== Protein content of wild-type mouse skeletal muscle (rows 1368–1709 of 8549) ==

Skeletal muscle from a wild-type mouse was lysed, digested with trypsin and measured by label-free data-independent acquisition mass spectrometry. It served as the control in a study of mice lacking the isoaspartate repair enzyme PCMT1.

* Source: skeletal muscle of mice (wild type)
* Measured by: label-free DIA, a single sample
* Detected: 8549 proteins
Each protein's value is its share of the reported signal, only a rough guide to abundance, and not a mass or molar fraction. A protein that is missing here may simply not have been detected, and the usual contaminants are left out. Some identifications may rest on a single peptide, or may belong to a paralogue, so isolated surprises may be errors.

Endoplasmic reticulum aminopeptidase 1 (Erap1): 79 ppm; GDH/6PGL endoplasmic bifunctional protein (H6pd): 78 ppm; Thioredoxin reductase-like selenoprotein T (Selenot): 78 ppm; Synemin (Synm): 78 ppm; Very-long-chain (3R)-3-hydroxyacyl-CoA dehydratase 1 (Hacd1): 78 ppm; Cytohesin-1 (Cyth1): 78 ppm; Homeodomain-interacting protein kinase 3 (Hipk3): 78 ppm; Heat shock 70 kDa protein 12B (Hspa12b): 78 ppm; Small nuclear ribonucleoprotein Sm D3 (Snrpd3): 78 ppm; Elongation factor G, mitochondrial (Gfm1): 78 ppm; Mitochondrial Rho GTPase 2 (Rhot2): 78 ppm; Eukaryotic translation initiation factor 4E-binding protein 2 (Eif4ebp2): 78 ppm; Peroxiredoxin-4 (Prdx4): 78 ppm; Transcription intermediary factor 1-beta (Trim28): 78 ppm; Large ribosomal subunit protein mL53 (Mrpl53): 77 ppm; Large ribosomal subunit protein bL20m (Mrpl20): 77 ppm; Frataxin, mitochondrial (Fxn): 77 ppm; F-actin-capping protein subunit beta (Capzb): 77 ppm; COP9 signalosome complex subunit 2 (Cops2): 77 ppm; Vesicle-associated membrane protein-associated protein A (Vapa): 77 ppm; Protein transport protein Sec61 subunit beta (Sec61b): 77 ppm; CB1 cannabinoid receptor-interacting protein 1 (Cnrip1): 77 ppm; Ras-related protein Rab-21 (Rab21): 77 ppm; AP-1 complex subunit mu-1 (Ap1m1): 77 ppm; Voltage-dependent L-type calcium channel subunit alpha-1C (Cacna1c): 77 ppm; Dynein light chain roadblock-type 1 (Dynlrb1): 77 ppm; Choline-phosphate cytidylyltransferase A (Pcyt1a): 77 ppm; V-type proton ATPase catalytic subunit A (Atp6v1a): 76 ppm; Lipoamide acyltransferase component of branched-chain alpha-keto acid dehydrogenase complex, mitochondrial (Dbt): 76 ppm.
NEDD8-conjugating enzyme UBE2F (Ube2f): 76 ppm; von Willebrand factor A domain-containing protein 8 (Vwa8): 76 ppm; Thioredoxin-like protein 1 (Txnl1): 76 ppm; Crk-like protein (Crkl): 76 ppm; ADP-ribosylation factor-like protein 3 (Arl3): 76 ppm; Protein transport protein Sec31A (Sec31a): 75 ppm; Endoplasmic reticulum resident protein 29 (Erp29): 75 ppm; 26S proteasome non-ATPase regulatory subunit 14 (Psmd14): 75 ppm; Coatomer subunit beta (Copb1): 75 ppm; Unconventional myosin-XVIIIa (Myo18a): 75 ppm; Exportin-1 (Xpo1): 75 ppm; Coatomer subunit epsilon (Cope): 75 ppm; NADH dehydrogenase [ubiquinone] 1 alpha subcomplex assembly factor 4 (Ndufaf4): 75 ppm; Probable ATP-dependent RNA helicase DDX6 (Ddx6): 75 ppm; Eukaryotic translation initiation factor 3 subunit D (Eif3d): 75 ppm; Macrophage-capping protein (Capg): 75 ppm; Deoxyribonuclease-1-like 1 (Dnase1l1): 75 ppm; MOB-like protein phocein (Mob4): 75 ppm; Exopolyphosphatase PRUNE1 (Prune1): 75 ppm; Nucleobindin-1 (Nucb1): 75 ppm; LIM and senescent cell antigen-like-containing domain protein 1 (Lims1): 75 ppm; Serine/arginine repetitive matrix protein 2 (Srrm2): 74 ppm; DCN1-like protein 1 (Dcun1d1): 74 ppm; Ribose-phosphate pyrophosphokinase 2 (Prps2): 74 ppm; Thioredoxin reductase 2, mitochondrial (Txnrd2): 74 ppm; U6 snRNA-associated Sm-like protein LSm4 (Lsm4): 74 ppm; Arsenite methyltransferase (As3mt): 74 ppm; Transcription elongation regulator 1 (Tcerg1): 74 ppm; DnaJ homolog subfamily B member 5 (Dnajb5): 74 ppm.
Acyl-CoA dehydrogenase family member 10 (Acad10): 74 ppm; Charged multivesicular body protein 4b (Chmp4b): 74 ppm; Aldo-keto reductase family 1 member A1 (Akr1a1): 74 ppm; Apolipoprotein C-I (Apoc1): 74 ppm; CD63 antigen (Cd63): 74 ppm; Actin-like protein 6A (Actl6a): 74 ppm; Alanyl-tRNA editing protein Aarsd1 (Aarsd1): 73 ppm; Carbonic anhydrase 2 (Ca2): 73 ppm; BTB/POZ domain-containing protein KCTD12 (Kctd12): 73 ppm; Neurogenic locus notch homolog protein 1 (Notch1): 73 ppm; Small nuclear ribonucleoprotein E (Snrpe): 73 ppm; U6 snRNA-associated Sm-like protein LSm8 (Lsm8): 73 ppm; Quinone oxidoreductase (Cryz): 73 ppm; Phenylalanine--tRNA ligase alpha subunit (Farsa): 73 ppm; WW domain-binding protein 11 (Wbp11): 73 ppm; Reticulocalbin-1 (Rcn1): 73 ppm; Complement factor I (Cfi): 73 ppm; Adenylyl cyclase-associated protein 2 (Cap2): 73 ppm; Splicing factor 1 (Sf1): 73 ppm; Amine oxidase [flavin-containing] B (Maob): 73 ppm; Oxygen-dependent coproporphyrinogen-III oxidase, mitochondrial (Cpox): 73 ppm; Secernin-2 (Scrn2): 73 ppm; Eukaryotic translation initiation factor 2 subunit 3, Y-linked (Eif2s3y): 73 ppm; Leucine-rich repeat-containing protein 1 (Lrrc1): 73 ppm; NLR family member X1 (Nlrx1): 73 ppm; AP-2 complex subunit alpha-1 (Ap2a1): 73 ppm; Prothrombin (F2): 72 ppm; SAP domain-containing ribonucleoprotein (Sarnp): 72 ppm; Glycogen synthase kinase-3 beta (Gsk3b): 72 ppm.
Multifunctional methyltransferase subunit TRM112-like protein (Trmt112): 72 ppm; 5-phosphohydroxy-L-lysine phospho-lyase (Phykpl): 72 ppm; Small ribosomal subunit protein uS2m (Mrps2): 72 ppm; Mammalian ependymin-related protein 1 (Epdr1): 72 ppm; Beta-taxilin (Txlnb): 72 ppm; Annexin A7 (Anxa7): 72 ppm; AP-2 complex subunit alpha-2 (Ap2a2): 72 ppm; RNA-binding protein 39 (Rbm39): 72 ppm; Aspartyl/asparaginyl beta-hydroxylase (Asph): 72 ppm; Alpha-adducin (Add1): 72 ppm; Surfeit locus protein 4 (Surf4): 72 ppm; Vesicle-associated membrane protein 7 (Vamp7): 72 ppm; Casein kinase II subunit beta (Csnk2b): 72 ppm; NADP-dependent malic enzyme, mitochondrial (Me3): 71 ppm; Toll-like receptor 8 (Tlr8): 71 ppm; N-acetylneuraminate-9-phosphate synthase (Nans): 71 ppm; U6 snRNA-associated Sm-like protein LSm6 (Lsm6): 71 ppm; Selenium-binding protein 2 (Selenbp2): 71 ppm; Enoyl-CoA delta isomerase 1, mitochondrial (Eci1): 71 ppm; Protein LZIC (Lzic): 71 ppm; Complement component C1q receptor (Cd93): 71 ppm; Xaa-Arg dipeptidase (Pm20d2): 71 ppm; Protein NDRG1 (Ndrg1): 71 ppm; Peptidyl-prolyl cis-trans isomerase NIMA-interacting 1 (Pin1): 71 ppm; Thioredoxin-related transmembrane protein 1 (Tmx1): 71 ppm; 6-phosphofructo-2-kinase/fructose-2,6-bisphosphatase 1 (Pfkfb1): 70 ppm; Polymerase delta-interacting protein 2 (Poldip2): 70 ppm; Epimerase family protein SDR39U1 (Sdr39u1): 70 ppm; Polyadenylate-binding protein-interacting protein 1 (Paip1): 70 ppm.
Small ribosomal subunit protein mS34 (Mrps34): 70 ppm; Dihydropyrimidinase-related protein 1 (Crmp1): 70 ppm; Cytochrome c oxidase assembly factor 3 homolog, mitochondrial (Coa3): 70 ppm; Calpastatin (Cast): 70 ppm; Aldehyde dehydrogenase, cytosolic 1 (Aldh1a7): 70 ppm; V-type proton ATPase subunit B, brain isoform (Atp6v1b2): 70 ppm; Translocon-associated protein subunit delta (Ssr4): 70 ppm; Prostaglandin reductase-3 (Ptgr3): 70 ppm; 26S proteasome non-ATPase regulatory subunit 9 (Psmd9): 70 ppm; NADH-ubiquinone oxidoreductase chain 1 (Mtnd1): 70 ppm; Protein C19orf12 homolog (C19orf12): 70 ppm; Endoplasmic reticulum-Golgi intermediate compartment protein 1 (Ergic1): 69 ppm; ATPase GET3 (Get3): 69 ppm; Protein canopy homolog 2 (Cnpy2): 69 ppm; NFU1 iron-sulfur cluster scaffold homolog, mitochondrial (Nfu1): 69 ppm; 26S proteasome non-ATPase regulatory subunit 5 (Psmd5): 69 ppm; Glutathione peroxidase 1 (Gpx1): 69 ppm; N-lysine methyltransferase SMYD2 (Smyd2): 69 ppm; AP-2 complex subunit sigma (Ap2s1): 69 ppm; Pyruvate dehydrogenase phosphatase regulatory subunit, mitochondrial (Pdpr): 69 ppm; Acyl-coenzyme A thioesterase 2, mitochondrial (Acot2): 68 ppm; Glycerol-3-phosphate phosphatase (Pgp): 68 ppm; Ectonucleoside triphosphate diphosphohydrolase 2 (Entpd2): 68 ppm; THO complex subunit 4 (Alyref): 68 ppm; Bcl-2-like protein 13 (Bcl2l13): 68 ppm; Cullin-2 (Cul2): 68 ppm; Translocon-associated protein subunit gamma (Ssr3): 68 ppm; Protein SGT1 homolog (Sugt1): 68 ppm; Protein phosphatase methylesterase 1 (Ppme1): 68 ppm.
Metalloreductase STEAP3 (Steap3): 68 ppm; Dual specificity mitogen-activated protein kinase kinase 6 (Map2k6): 68 ppm; Jupiter microtubule associated homolog 1 (Jpt1): 68 ppm; RuvB-like 2 (Ruvbl2): 68 ppm; TOM1-like protein 2 (Tom1l2): 68 ppm; Calcium-regulated heat stable protein 1 (Carhsp1): 68 ppm; Ubiquitin-conjugating enzyme E2 H (Ube2h): 68 ppm; SPARC (Sparc): 68 ppm; Dephospho-CoA kinase domain-containing protein (Dcakd): 68 ppm; Voltage-dependent calcium channel gamma-6 subunit (Cacng6): 68 ppm; Persulfide dioxygenase ETHE1, mitochondrial (Ethe1): 68 ppm; Serine/threonine-protein kinase MRCK beta (Cdc42bpb): 68 ppm; Protein S100-A4 (S100a4): 68 ppm; Eukaryotic translation initiation factor 4B (Eif4b): 67 ppm; D-3-phosphoglycerate dehydrogenase (Phgdh): 67 ppm; Cysteine and histidine-rich domain-containing protein 1 (Chordc1): 67 ppm; Ras-related protein Rab-5B (Rab5b): 67 ppm; Argininosuccinate synthase (Ass1): 67 ppm; Growth hormone-inducible transmembrane protein (Ghitm): 67 ppm; Signal recognition particle 9 kDa protein (Srp9): 67 ppm; Tumor necrosis factor alpha-induced protein 8-like protein 3 (Tnfaip8l3): 67 ppm; Proteasome activator complex subunit 3 (Psme3): 67 ppm; ATP-dependent RNA helicase DDX19A (Ddx19a): 67 ppm; Vesicle-trafficking protein SEC22b (Sec22b): 67 ppm; Glycine--tRNA ligase (Gars1): 67 ppm; N-alpha-acetyltransferase 50 (Naa50): 67 ppm; Cdc42-interacting protein 4 (Trip10): 67 ppm; Four and a half LIM domains protein 3 (Fhl3): 67 ppm; Threonine--tRNA ligase 2, cytoplasmic (Tars3): 67 ppm.
Large ribosomal subunit protein uL29m (Mrpl47): 66 ppm; Microtubule-actin cross-linking factor 1, isoforms 1/2/3/4 (Macf1): 66 ppm; Atlastin-1 (Atl1): 66 ppm; Membrane-associated progesterone receptor component 1 (Pgrmc1): 66 ppm; Lysophosphatidic acid phosphatase type 6 (Acp6): 66 ppm; DnaJ homolog subfamily A member 3, mitochondrial (Dnaja3): 66 ppm; Dolichyl-diphosphooligosaccharide--protein glycosyltransferase subunit DAD1 (Dad1): 66 ppm; U4/U6.U5 tri-snRNP-associated protein 1 (Sart1): 66 ppm; Heterogeneous nuclear ribonucleoprotein A0 (Hnrnpa0): 66 ppm; Cysteine and glycine-rich protein 1 (Csrp1): 66 ppm; Beta-centractin (Actr1b): 66 ppm; Transmembrane emp24 domain-containing protein 5 (Tmed5): 66 ppm; Regulator of nonsense transcripts 1 (Upf1): 66 ppm; Eukaryotic translation initiation factor 4 gamma 3 (Eif4g3): 65 ppm; Cullin-3 (Cul3): 65 ppm; Inter alpha-trypsin inhibitor, heavy chain 4 (Itih4): 65 ppm; Selenoprotein W (Selenow): 65 ppm; Polyadenylate-binding protein 2 (Pabpn1): 65 ppm; GTP:AMP phosphotransferase AK3, mitochondrial (Ak3): 65 ppm; Phosphomannomutase 2 (Pmm2): 65 ppm; Vacuolar protein sorting-associated protein 26C (Vps26c): 65 ppm; Corticosteroid-binding globulin (Serpina6): 65 ppm; Small ubiquitin-related modifier 1 (Sumo1): 65 ppm; Neutral cholesterol ester hydrolase 1 (Nceh1): 65 ppm; Protein transport protein Sec61 subunit alpha isoform 2 (Sec61a2): 65 ppm; FAST kinase domain-containing protein 4 (Tbrg4): 65 ppm; Signal peptidase complex subunit 2 (Spcs2): 65 ppm; Cerebral dopamine neurotrophic factor (Cdnf): 65 ppm; Ectonucleoside triphosphate diphosphohydrolase 4 (Entpd4): 65 ppm.
Protein flightless-1 homolog (Flii): 65 ppm; Acetyl-CoA carboxylase 1 (Acaca): 64 ppm; Dual specificity protein phosphatase 10 (Dusp10): 64 ppm; Pyrroline-5-carboxylate reductase 3 (Pycr3): 64 ppm; UPF0696 protein C11orf68 homolog (Bles03): 64 ppm; Pigment epithelium-derived factor (Serpinf1): 64 ppm; C-Jun-amino-terminal kinase-interacting protein 4 (Spag9): 64 ppm; Signal peptidase complex catalytic subunit SEC11A (Sec11a): 64 ppm; Coagulation factor XIII A chain (F13a1): 64 ppm; Protein phosphatase 1 regulatory subunit 14B (Ppp1r14b): 64 ppm; Cysteine--tRNA ligase, cytoplasmic (Cars1): 64 ppm; Serine/threonine-protein phosphatase 2A 56 kDa regulatory subunit alpha isoform (Ppp2r5a): 64 ppm; PGC-1 and ERR-induced regulator in muscle protein 1 (Perm1): 64 ppm; Catenin alpha-1 (Ctnna1): 64 ppm; Kinesin-like protein KIF15 (Kif15): 64 ppm; NEDD8-activating enzyme E1 regulatory subunit (Nae1): 64 ppm; Tyrosine-protein phosphatase non-receptor type 11 (Ptpn11): 63 ppm; Coatomer subunit beta' (Copb2): 63 ppm; Glypican-1 (Gpc1): 63 ppm; Putative mitochondrial transporter UCP3 (Ucp3): 63 ppm; Eukaryotic translation initiation factor 4E-binding protein 1 (Eif4ebp1): 63 ppm; Transgelin-3 (Tagln3): 63 ppm; Serine/threonine-protein phosphatase 5 (Ppp5c): 63 ppm; cAMP-dependent protein kinase type II-beta regulatory subunit (Prkar2b): 63 ppm; Serine/threonine-protein kinase Nek7 (Nek7): 63 ppm; Ras-related protein Rab-3A (Rab3a): 63 ppm; Gamma-adducin (Add3): 63 ppm; Macrophage mannose receptor 1 (Mrc1): 63 ppm; Dystrobrevin alpha (Dtna): 63 ppm.
DDB1- and CUL4-associated factor 8 (Dcaf8): 63 ppm; Ras-related protein Rab-14 (Rab14): 63 ppm; MOB kinase activator 2 (Mob2): 63 ppm; Peroxisomal multifunctional enzyme type 2 (Hsd17b4): 62 ppm; Copine-1 (Cpne1): 62 ppm; Telomere length regulation protein TEL2 homolog (Telo2): 62 ppm; Heterogeneous nuclear ribonucleoprotein D-like (Hnrnpdl): 62 ppm; Serine/threonine-protein phosphatase 2A 56 kDa regulatory subunit beta isoform (Ppp2r5b): 62 ppm; Caveolae-associated protein 3 (Cavin3): 62 ppm; Mesencephalic astrocyte-derived neurotrophic factor (Manf): 62 ppm; Magnesium-dependent phosphatase 1 (Mdp1): 62 ppm; Long-chain-fatty-acid--CoA ligase 6 (Acsl6): 62 ppm; COP9 signalosome complex subunit 5 (Cops5): 62 ppm; Methionine-R-sulfoxide reductase B3, mitochondrial (Msrb3): 62 ppm; EH domain-binding protein 1-like protein 1 (Ehbp1l1): 62 ppm; Myosin-11 (Myh11): 62 ppm; YTH domain-containing family protein 3 (Ythdf3): 62 ppm; Maleylacetoacetate isomerase (Gstz1): 62 ppm; Ribosomal protein eL22-like 1 (Rpl22l1): 62 ppm; Choline transporter-like protein 2 (Slc44a2): 62 ppm; NADH-ubiquinone oxidoreductase chain 4 (Mtnd4): 62 ppm; Kinesin-like protein KIF1C (Kif1c): 61 ppm; Ubiquitin-protein ligase E3A (Ube3a): 61 ppm; Ran GTPase-activating protein 1 (Rangap1): 61 ppm; Protein kish-A (Tmem167a): 61 ppm; Tropomodulin-4 (Tmod4): 61 ppm; Prolyl 4-hydroxylase subunit alpha-1 (P4ha1): 61 ppm; RNA-binding protein EWS (Ewsr1): 61 ppm; TIP41-like protein (Tiprl): 61 ppm.
Mitochondrial import inner membrane translocase subunit TIM16 (Pam16): 61 ppm; Malignant T-cell-amplified sequence 1 (Mcts1): 61 ppm; Fructose-1,6-bisphosphatase 1 (Fbp1): 61 ppm; Ras-related protein Ral-A (Rala): 61 ppm; Ubiquitin-conjugating enzyme E2 variant 2 (Ube2v2): 61 ppm; Nuclear protein localization protein 4 homolog (Nploc4): 61 ppm; Protein FAM76B (Fam76b): 61 ppm; Vitamin K epoxide reductase complex subunit 1 (Vkorc1): 61 ppm; Proline-rich AKT1 substrate 1 (Akt1s1): 61 ppm; Long-chain fatty acid transport protein 1 (Slc27a1): 61 ppm; Signal peptide peptidase (Hm13): 61 ppm; Leucine-rich repeat-containing protein 59 (Lrrc59): 61 ppm; Short/branched chain specific acyl-CoA dehydrogenase, mitochondrial (Acadsb): 61 ppm; Thioredoxin domain-containing protein 17 (Txndc17): 60 ppm; Enhancer of rudimentary homolog (Erh): 60 ppm; Thymidylate kinase (Dtymk): 60 ppm; Prefoldin subunit 3 (Vbp1): 60 ppm; High mobility group protein B3 (Hmgb3): 60 ppm; C-terminal-binding protein 1 (Ctbp1): 60 ppm; Sorcin (Sri): 60 ppm; Eukaryotic initiation factor 4A-III (Eif4a3): 60 ppm; BOS complex subunit NOMO1 (Nomo1): 60 ppm; Ubiquitin-fold modifier-conjugating enzyme 1 (Ufc1): 60 ppm; Protein cornichon homolog 4 (Cnih4): 60 ppm; Far upstream element-binding protein 1 (Fubp1): 60 ppm; U2 small nuclear ribonucleoprotein A' (Snrpa1): 60 ppm; V-type proton ATPase subunit G 1 (Atp6v1g1): 60 ppm; Hypoxanthine-guanine phosphoribosyltransferase (Hprt1): 60 ppm; Alpha-mannosidase 2x (Man2a2): 60 ppm.
E3 ubiquitin-protein ligase RBX1 (Rbx1): 60 ppm; Small ubiquitin-related modifier 2 (Sumo2): 60 ppm; Band 3 anion transport protein (Slc4a1): 60 ppm; PX domain-containing protein kinase-like protein (Pxk): 60 ppm; GMP synthase [glutamine-hydrolyzing] (Gmps): 60 ppm; Rho guanine nucleotide exchange factor 7 (Arhgef7): 59 ppm; Heme oxygenase 2 (Hmox2): 59 ppm; Phosphopentomutase (Pgm2): 59 ppm; Ribosome-recycling factor, mitochondrial (Mrrf): 59 ppm; Dual specificity phosphatase 29 (Dusp29): 59 ppm; Vitamin K epoxide reductase complex subunit 1-like protein 1 (Vkorc1l1): 59 ppm; 2-oxoisovalerate dehydrogenase subunit beta, mitochondrial (Bckdhb): 59 ppm; Fibronectin type III and SPRY domain-containing protein 2 (Fsd2): 59 ppm; Ras GTPase-activating protein-binding protein 2 (G3bp2): 59 ppm; eIF5-mimic protein 2 (Bzw1): 59 ppm; Toll-interacting protein (Tollip): 59 ppm; Microsomal glutathione S-transferase 1 (Mgst1): 59 ppm; Cysteine and glycine-rich protein 3 (Csrp3): 59 ppm; Thy-1 membrane glycoprotein (Thy1): 59 ppm; ATP-sensitive inward rectifier potassium channel 11 (Kcnj11): 59 ppm; Actin-related protein 2/3 complex subunit 5-like protein (Arpc5l): 59 ppm; Short coiled-coil protein (Scoc): 59 ppm; Tensin-1 (Tns1): 59 ppm; ERO1-like protein alpha (Ero1a): 59 ppm; Ran-specific GTPase-activating protein (Ranbp1): 59 ppm; Vigilin (Hdlbp): 59 ppm; Polypyrimidine tract-binding protein 1 (Ptbp1): 59 ppm; Thioredoxin reductase 1, cytoplasmic (Txnrd1): 59 ppm; Small ribosomal subunit protein mS29 (Dap3): 59 ppm.
SUN domain-containing protein 2 (Sun2): 59 ppm; Nck-associated protein 1 (Nckap1): 59 ppm; Iron-sulfur cluster assembly 2 homolog, mitochondrial (Isca2): 59 ppm; Ras-related GTP-binding protein D (Rragd): 58 ppm; RNA-binding protein FUS (Fus): 58 ppm; General transcription factor IIF subunit 1 (Gtf2f1): 58 ppm; Laminin subunit alpha-2 (Lama2): 58 ppm; GTPase NRas (Nras): 58 ppm; Mimecan (Ogn): 58 ppm; Tetranectin (Clec3b): 58 ppm; Small ribosomal subunit protein bS21m (Mrps21): 58 ppm; Carbonyl reductase [NADPH] 3 (Cbr3): 58 ppm; Vesicle-fusing ATPase (Nsf): 58 ppm; Bis(5'-nucleosyl)-tetraphosphatase [asymmetrical] (Nudt2): 58 ppm; ADP/ATP translocase 4 (Slc25a31): 58 ppm; Exosome complex component 10 (Exosc10): 58 ppm; Programmed cell death protein 6 (Pdcd6): 58 ppm; Small ribosomal subunit protein uS9m (Mrps9): 58 ppm; Septin-11 (Septin11): 58 ppm; Protein Hikeshi (Hikeshi): 58 ppm; E3 ubiquitin-protein ligase UBR4 (Ubr4): 58 ppm; Ras-related protein Rab-13 (Rab13): 58 ppm; Protein PML (Pml): 58 ppm.